Chlamydomonas reinhardtii Uncharacterized protein (CHLRE_05g240850v5)

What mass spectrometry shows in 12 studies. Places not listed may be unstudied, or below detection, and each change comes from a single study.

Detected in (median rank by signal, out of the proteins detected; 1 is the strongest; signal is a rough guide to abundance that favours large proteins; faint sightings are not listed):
cultured cells	rank 630 of 2600 (11 studies, middle half 460 to 1200)

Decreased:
very low CO2 (24 h) vs high CO2, in wild type [Chlamydomonas reinhardtii CC-4349 cells grown photoautotrophically]: 11x (n=6)
very low CO2 (24 h) vs high CO2, in CP12 deletion mutant [Chlamydomonas reinhardtii CC-4349 cells grown photoautotrophically]: 11x (n=6)

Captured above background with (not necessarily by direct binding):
uL5c-HA pull-down vs untagged control, both at 25 °C [anti-HA pull-downs of plastid ribosomes (uL5c-HA) from Chlamydomonas reinhardtii CC-1690 cells vs anti-HA pull-downs from Chlamydomonas reinhardtii CC-1690 cells without HA-tagged protein]: 11x (n=3)